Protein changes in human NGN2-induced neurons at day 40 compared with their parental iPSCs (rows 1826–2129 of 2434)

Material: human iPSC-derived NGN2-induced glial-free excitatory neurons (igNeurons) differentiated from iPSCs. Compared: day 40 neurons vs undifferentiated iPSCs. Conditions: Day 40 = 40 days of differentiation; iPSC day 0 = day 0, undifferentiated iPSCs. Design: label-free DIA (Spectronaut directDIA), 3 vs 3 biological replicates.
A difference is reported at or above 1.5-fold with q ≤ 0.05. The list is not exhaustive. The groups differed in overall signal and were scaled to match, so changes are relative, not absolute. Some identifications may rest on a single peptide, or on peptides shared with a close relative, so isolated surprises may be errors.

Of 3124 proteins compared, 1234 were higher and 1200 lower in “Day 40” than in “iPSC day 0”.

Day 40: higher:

| gene name | factor | same direction in | q |
| --- | --- | --- | --- |
| NEO1 | 2.6x | 3/3 | 0.04 |
| JAM3 | 2.6x | 3/3 | 0.0002 |
| RAB22A | 2.6x | 3/3 | 0.0006 |
| MAP2K2 | 2.6x | 3/3 | 0.0002 |
| AP1B1 | 2.5x | 3/3 | 0.0009 |
| LACTB | 2.5x | 3/3 | 0.003 |
| CLTC | 2.5x | 3/3 | 4e-06 |
| PRUNE1 | 2.5x | 3/3 | 0.0004 |
| ARSA | 2.5x | 3/3 | 0.0004 |
| CMPK1 | 2.5x | 3/3 | 3e-05 |
| ACSL4 | 2.5x | 3/3 | 2e-05 |
| KIAA1217 | 2.5x | 3/3 | 0.002 |
| CPT2 | 2.5x | 3/3 | 9e-05 |
| NUTF2 | 2.5x | 3/3 | 0.006 |
| CDC42 | 2.5x | 3/3 | 9e-06 |
| YKT6 | 2.5x | 3/3 | 0.0001 |
| CTBP1 | 2.5x | 3/3 | 0.0002 |
| STAM | 2.5x | 3/3 | 0.0001 |
| VTA1 | 2.5x | 3/3 | 0.002 |
| SLC25A13 | 2.5x | 3/3 | 0.0003 |
| CKAP4 | 2.5x | 3/3 | 0.003 |
| NECTIN2 | 2.5x | 3/3 | 9e-05 |
| COX7A2 | 2.5x | 3/3 | 0.004 |
| GTF3C3 | 2.5x | 2/2 | 0.001 |
| TSC2 | 2.5x | 3/3 | 0.0005 |
| ECHS1 | 2.4x | 3/3 | 7e-05 |
| ACSL1 | 2.4x | 3/3 | 0.01 |
| SLC25A24 | 2.4x | 3/3 | 7e-05 |
| SEMA4C | 2.4x | 3/3 | 0.001 |
| HACD3 | 2.4x | 3/3 | 4e-05 |
| UBA1 | 2.4x | 3/3 | 0.0002 |
| MVK | 2.4x | 3/3 | 0.0009 |
| PPA2 | 2.4x | 3/3 | 0.0007 |
| ECH1 | 2.4x | 3/3 | 7e-05 |
| DBNL | 2.4x | 3/3 | 8e-05 |
| AP2S1 | 2.4x | 3/3 | 0.001 |
| ANKFY1 | 2.4x | 3/3 | 0.0002 |
| HNRNPUL2 | 2.4x | 3/3 | 0.0002 |
| KIRREL1 | 2.4x | 3/3 | 0.003 |
| RAB5C | 2.4x | 3/3 | 9e-05 |
| HSPA6 | 2.4x | 3/3 | 0.0001 |
| PITRM1 | 2.3x | 3/3 | 0.0005 |
| CD276 | 2.3x | 3/3 | 0.0004 |
| FBXO2 | 2.3x | 3/3 | 0.0001 |
| LAMP2 | 2.3x | 3/3 | 0.01 |
| UBR7 | 2.3x | 3/3 | 0.0005 |
| HPRT1 | 2.3x | 3/3 | 4e-05 |
| TERF2IP | 2.3x | 3/3 | 0.003 |
| VPS25 | 2.3x | 3/3 | 0.0005 |
| PFKM | 2.3x | 3/3 | 3e-05 |
| USP47 | 2.3x | 3/3 | 0.003 |
| RAB18 | 2.3x | 3/3 | 0.0003 |
| AP1G1 | 2.3x | 3/3 | 7e-05 |
| DBN1 | 2.3x | 3/3 | 0.0001 |
| VAPB | 2.3x | 3/3 | 0.002 |
| NCKAP1 | 2.3x | 3/3 | 0.0001 |
| SOD1 | 2.3x | 3/3 | 0.0001 |
| DOCK7 | 2.3x | 3/3 | 0.05 |
| EIF4A2 | 2.3x | 3/3 | 0.0001 |
| HIBADH | 2.3x | 3/3 | 0.0002 |
| BPNT1 | 2.3x | 3/3 | 6e-05 |
| PCCB | 2.3x | 3/3 | 0.0001 |
| TUFM | 2.3x | 3/3 | 7e-06 |
| CDC42EP4 | 2.3x | 3/3 | 0.002 |
| SORBS1 | 2.3x | 3/3 | 0.0005 |
| OSBPL9 | 2.3x | 3/3 | 0.02 |
| TUBB | 2.2x | 3/3 | 4e-05 |
| SUGP2 | 2.2x | 3/3 | 0.0003 |
| GSS | 2.2x | 3/3 | 7e-05 |
| PTDSS1 | 2.2x | 3/3 | 0.0009 |
| ACTR3 | 2.2x | 3/3 | 2e-05 |
| CMIP | 2.2x | 3/3 | 0.01 |
| NDUFA12 | 2.2x | 3/3 | 9e-05 |
| PDK1 | 2.2x | 3/3 | 0.04 |
| UGGT1 | 2.2x | 3/3 | 0.0005 |
| MCTS1 | 2.2x | 3/3 | 0.004 |
| MTX2 | 2.2x | 3/3 | 0.001 |
| DICER1 | 2.2x | 3/3 | 0.0009 |
| RTCA | 2.2x | 3/3 | 4e-05 |
| ACAD9 | 2.2x | 3/3 | 0.0003 |
| CTNNB1 | 2.2x | 3/3 | 2e-05 |
| MTCH1 | 2.2x | 3/3 | 0.0004 |
| GPD1L | 2.2x | 3/3 | 0.0007 |
| ACADSB | 2.2x | 3/3 | 0.004 |
| FGD4 | 2.2x | 3/3 | 0.001 |
| MDH1 | 2.2x | 3/3 | 0.0002 |
| NDUFA2 | 2.2x | 3/3 | 0.006 |
| PICALM | 2.2x | 3/3 | 0.0002 |
| ESD | 2.2x | 3/3 | 0.0002 |
| AKAP12 | 2.2x | 3/3 | 0.0002 |
| ARPC4 | 2.2x | 3/3 | 0.0009 |
| CCAR1 | 2.2x | 3/3 | 0.003 |
| VPS26A | 2.2x | 3/3 | 4e-05 |
| SYNJ2BP | 2.2x | 3/3 | 0.0009 |
| STX8 | 2.2x | 3/3 | 0.01 |
| HINT1 | 2.2x | 3/3 | 9e-05 |
| TNIK | 2.1x | 3/3 | 0.03 |
| SARS1 | 2.1x | 3/3 | 2e-05 |
| ATP6V1F | 2.1x | 3/3 | 0.04 |
| SHOC2 | 2.1x | 3/3 | 0.004 |
| NCDN | 2.1x | 3/3 | 6e-05 |
| DNM2 | 2.1x | 3/3 | 0.0001 |
| PTMS | 2.1x | 3/3 | 0.0007 |
| EXOC6B | 2.1x | 3/3 | 0.001 |
| DNAJC13 | 2.1x | 3/3 | 0.0001 |
| NDUFB10 | 2.1x | 3/3 | 0.0002 |
| MINK1 | 2.1x | 3/3 | 0.004 |
| GRB2 | 2.1x | 3/3 | 3e-05 |
| GRIPAP1 | 2.1x | 3/3 | 0.001 |
| MARCKSL1 | 2.1x | 3/3 | 0.005 |
| MMUT | 2.1x | 3/3 | 0.0001 |
| RAB11B | 2.1x | 3/3 | 0.0001 |
| TMED7 | 2.1x | 3/3 | 2e-05 |
| ZNF428 | 2.1x | 3/3 | 0.006 |
| CYC1 | 2.1x | 3/3 | 0.0004 |
| HSD17B12 | 2.1x | 3/3 | 0.007 |
| BCKDHA | 2.1x | 3/3 | 0.0003 |
| FAF1 | 2.1x | 3/3 | 0.0001 |
| ARPC2 | 2.1x | 3/3 | 0.0001 |
| TNPO2 | 2.1x | 3/3 | 0.002 |
| PHPT1 | 2.1x | 3/3 | 0.006 |
| PRKAG1 | 2.1x | 3/3 | 0.001 |
| NPEPPS | 2.1x | 3/3 | 2e-05 |
| EPN1 | 2.1x | 3/3 | 6e-05 |
| PEBP1 | 2.1x | 3/3 | 2e-05 |
| KTN1 | 2.1x | 3/3 | 5e-05 |
| DCAKD | 2.1x | 3/3 | 0.0005 |
| NDUFA8 | 2.1x | 3/3 | 0.0005 |
| CDIPT | 2x | 3/3 | 0.002 |
| ACTBL2 | 2x | 3/3 | 0.0001 |
| SLC12A9 | 2x | 3/3 | 0.0003 |
| RDH13 | 2x | 3/3 | 6e-05 |
| ACOX1 | 2x | 3/3 | 0.0007 |
| NDRG3 | 2x | 3/3 | 0.0004 |
| MRPS35 | 2x | 3/3 | 0.0003 |
| MMAB | 2x | 3/3 | 0.0006 |
| RTN3 | 2x | 3/3 | 0.0009 |
| CARS1 | 2x | 3/3 | 8e-05 |
| ALDOC | 2x | 3/3 | 0.0002 |
| CUL3 | 2x | 3/3 | 6e-05 |
| TCAF1 | 2x | 3/3 | 0.0008 |
| POTEF | 2x | 3/3 | 0.0005 |
| DYNC1LI1 | 2x | 3/3 | 5e-05 |
| EXOC2 | 2x | 3/3 | 0.0004 |
| JPT1 | 2x | 3/3 | 0.007 |
| SLC25A10 | 2x | 3/3 | 0.0005 |
| ERP44 | 2x | 3/3 | 0.0002 |
| GLUD1 | 2x | 3/3 | 0.0001 |
| VPS18 | 2x | 3/3 | 0.001 |
| MARK3 | 2x | 3/3 | 0.005 |
| CRELD1 | 2x | 3/3 | 0.01 |
| MYH10 | 2x | 3/3 | 6e-05 |

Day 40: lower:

| gene | factor | same direction in | q |
| --- | --- | --- | --- |
| VIRMA | 2.4x | 3/3 | 0.009 |
| NUBP1 | 2.4x | 3/3 | 5e-05 |
| SCAF4 | 2.4x | 2/2 | 0.0004 |
| FUS | 2.4x | 3/3 | 9e-05 |
| YBX1 | 2.4x | 3/3 | 0.0004 |
| MPDU1 | 2.4x | 3/3 | 0.0002 |
| VPS50 | 2.4x | 3/3 | 0.01 |
| HNRNPA1 | 2.4x | 3/3 | 0.0007 |
| G6PD | 2.4x | 3/3 | 6e-05 |
| PRPF40A | 2.4x | 3/3 | 0.002 |
| KHDRBS1 | 2.4x | 3/3 | 5e-05 |
| TBC1D15 | 2.3x | 3/3 | 0.0003 |
| TRMT1L | 2.3x | 2/2 | 0.005 |
| AKAP8L | 2.3x | 3/3 | 0.002 |
| DHCR7 | 2.3x | 3/3 | 3e-05 |
| TFCP2 | 2.3x | 3/3 | 0.0005 |
| GSPT1 | 2.3x | 3/3 | 0.0002 |
| PRDX1 | 2.3x | 3/3 | 2e-05 |
| HSD17B4 | 2.3x | 3/3 | 7e-05 |
| IARS1 | 2.3x | 3/3 | 1e-05 |
| ANP32A | 2.3x | 3/3 | 6e-05 |
| GMPPA | 2.3x | 3/3 | 0.0003 |
| TALDO1 | 2.3x | 3/3 | 3e-05 |
| DDX17 | 2.3x | 3/3 | 3e-05 |
| PDIA4 | 2.3x | 3/3 | 6e-06 |
| YME1L1 | 2.3x | 3/3 | 0.001 |
| NELFB | 2.3x | 3/3 | 0.001 |
| COL18A1 | 2.3x | 3/3 | 0.0002 |
| PRRC1 | 2.3x | 3/3 | 9e-05 |
| ASH2L | 2.3x | 3/3 | 0.0004 |
| SRSF7 | 2.3x | 3/3 | 0.0006 |
| ATXN2L | 2.3x | 3/3 | 6e-05 |
| THYN1 | 2.2x | 3/3 | 0.0001 |
| SMPDL3B | 2.2x | 2/2 | 0.003 |
| NUDCD1 | 2.2x | 3/3 | 0.0007 |
| PSMD5 | 2.2x | 3/3 | 0.0005 |
| IMPDH1 | 2.2x | 3/3 | 0.0001 |
| MYG1 | 2.2x | 3/3 | 4e-05 |
| MAN2B1 | 2.2x | 3/3 | 0.006 |
| TNPO3 | 2.2x | 3/3 | 5e-05 |
| RPN2 | 2.2x | 3/3 | 0.0001 |
| SLIRP | 2.2x | 3/3 | 5e-05 |
| HDLBP | 2.2x | 3/3 | 3e-05 |
| NRDC | 2.2x | 3/3 | 7e-05 |
| NUDC | 2.2x | 3/3 | 3e-05 |
| P4HB | 2.2x | 3/3 | 6e-05 |
| NUDT21 | 2.2x | 3/3 | 0.0004 |
| CSDE1 | 2.2x | 3/3 | 4e-05 |
| RUVBL1 | 2.2x | 3/3 | 2e-05 |
| SEC23IP | 2.2x | 3/3 | 0.001 |
| HNRNPA0 | 2.2x | 3/3 | 0.0008 |
| RPAP1 | 2.2x | 3/3 | 0.001 |
| ELAVL1 | 2.2x | 3/3 | 0.0001 |
| VCL | 2.2x | 3/3 | 0.0001 |
| PSPC1 | 2.1x | 3/3 | 5e-05 |
| ATIC | 2.1x | 3/3 | 0.0007 |
| XPOT | 2.1x | 3/3 | 0.0002 |
| ENY2 | 2.1x | 3/3 | 0.01 |
| YLPM1 | 2.1x | 3/3 | 0.0005 |
| LUZP1 | 2.1x | 3/3 | 0.0003 |
| IGF2R | 2.1x | 3/3 | 0.0003 |
| WTAP | 2.1x | 3/3 | 0.02 |
| PIK3R4 | 2.1x | 3/3 | 0.003 |
| HEBP1 | 2.1x | 3/3 | 0.0001 |
| PSIP1 | 2.1x | 3/3 | 0.003 |
| NEB | 2.1x | 3/3 | 0.005 |
| PDAP1 | 2.1x | 3/3 | 0.002 |
| EPRS1 | 2.1x | 3/3 | 5e-05 |
| YTHDF1 | 2.1x | 3/3 | 0.01 |
| TXLNA | 2.1x | 3/3 | 0.0005 |
| PRORP | 2.1x | 3/3 | 0.0003 |
| GCA | 2.1x | 3/3 | 6e-05 |
| MTA3 | 2.1x | 3/3 | 0.0001 |
| NAA25 | 2.1x | 3/3 | 0.02 |
| SRP54 | 2.1x | 3/3 | 0.002 |
| ALDH9A1 | 2.1x | 3/3 | 4e-05 |
| EIF4H | 2.1x | 3/3 | 0.0009 |
| DNAJA1 | 2.1x | 3/3 | 9e-05 |
| CUL1 | 2.1x | 3/3 | 7e-05 |
| CRKL | 2.1x | 3/3 | 0.002 |
| TRIM25 | 2.1x | 3/3 | 0.004 |
| IRF2BPL | 2.1x | 3/3 | 0.003 |
| ITPK1 | 2x | 3/3 | 0.0001 |
| DAD1 | 2x | 3/3 | 0.02 |
| RECQL | 2x | 2/2 | 0.008 |
| CLINT1 | 2x | 3/3 | 0.0002 |
| SORT1 | 2x | 3/3 | 0.004 |
| UFC1 | 2x | 3/3 | 0.0002 |
| TMX2 | 2x | 3/3 | 0.002 |
| AIMP2 | 2x | 3/3 | 3e-05 |
| DOLPP1 | 2x | 3/3 | 0.002 |
| SRSF3 | 2x | 3/3 | 0.001 |
| KPNA4 | 2x | 3/3 | 0.0001 |
| TNPO1 | 2x | 3/3 | 4e-05 |
| TSN | 2x | 3/3 | 0.004 |
| BIRC6 | 2x | 3/3 | 0.002 |
| XRCC1 | 2x | 3/3 | 0.01 |
| MSI1 | 2x | 3/3 | 0.001 |
| PBDC1 | 2x | 3/3 | 0.0001 |
| GINS2 | 2x | 2/2 | 0.05 |
| GTPBP1 | 2x | 3/3 | 0.0006 |
| NIBAN2 | 2x | 3/3 | 0.006 |
| EIF4G2 | 2x | 3/3 | 2e-05 |
| PGM2 | 2x | 3/3 | 0.0005 |
| CHORDC1 | 2x | 3/3 | 0.0003 |
| ASAP1 | 2x | 3/3 | 0.0001 |
| PKN1 | 2x | 3/3 | 0.0005 |
| NARS1 | 2x | 3/3 | 3e-05 |
| PAPSS1 | 2x | 3/3 | 0.0003 |
| UBE2G1 | 1.9x | 3/3 | 0.005 |
| H1-10 | 1.9x | 3/3 | 0.05 |
| PTPN12 | 1.9x | 3/3 | 0.002 |
| CACYBP | 1.9x | 3/3 | 3e-05 |
| LIPA | 1.9x | 3/3 | 0.006 |
| MESD | 1.9x | 3/3 | 0.0002 |
| QPRT | 1.9x | 3/3 | 0.0003 |
| CALU | 1.9x | 3/3 | 0.002 |
| SRP72 | 1.9x | 3/3 | 0.0004 |
| ZPR1 | 1.9x | 3/3 | 0.0008 |
| PRDX4 | 1.9x | 3/3 | 3e-05 |
| ACAA2 | 1.9x | 3/3 | 0.0007 |
| SLC5A6 | 1.9x | 3/3 | 0.001 |
| HECTD1 | 1.9x | 3/3 | 0.004 |
| PPP1R8 | 1.9x | 3/3 | 0.0008 |
| DDOST | 1.9x | 3/3 | 0.0001 |
| LSM4 | 1.9x | 3/3 | 0.0003 |
| RPRD1B | 1.9x | 3/3 | 0.003 |
| HDHD5 | 1.9x | 3/3 | 0.0006 |
| RARS1 | 1.9x | 3/3 | 4e-05 |
| AK4 | 1.9x | 3/3 | 0.001 |
| TGOLN2 | 1.9x | 3/3 | 0.01 |
| HNRNPR | 1.9x | 3/3 | 0.02 |
| SGPL1 | 1.9x | 3/3 | 0.0008 |
| DDX6 | 1.9x | 3/3 | 0.0003 |
| PDXDC1 | 1.9x | 3/3 | 0.0002 |
| EFL1 | 1.9x | 3/3 | 0.0003 |
| ADH5 | 1.9x | 3/3 | 0.0002 |
| CERT1 | 1.9x | 3/3 | 0.0009 |
| GSTP1 | 1.9x | 3/3 | 0.0002 |
| KARS1 | 1.9x | 3/3 | 0.0002 |
| FHL1 | 1.9x | 3/3 | 0.007 |
| PPP4C | 1.9x | 3/3 | 0.04 |
| HSPA5 | 1.9x | 3/3 | 0.0002 |
| TXNDC17 | 1.9x | 3/3 | 0.0005 |
| DAG1 | 1.8x | 3/3 | 0.002 |
| NSDHL | 1.8x | 3/3 | 0.0001 |
| ILF2 | 1.8x | 3/3 | 0.003 |
| TKT | 1.8x | 3/3 | 3e-05 |
| PABPN1 | 1.8x | 3/3 | 0.001 |
| TPT1 | 1.8x | 3/3 | 0.01 |
| PPT1 | 1.8x | 3/3 | 0.0001 |
| CIAO1 | 1.8x | 3/3 | 0.001 |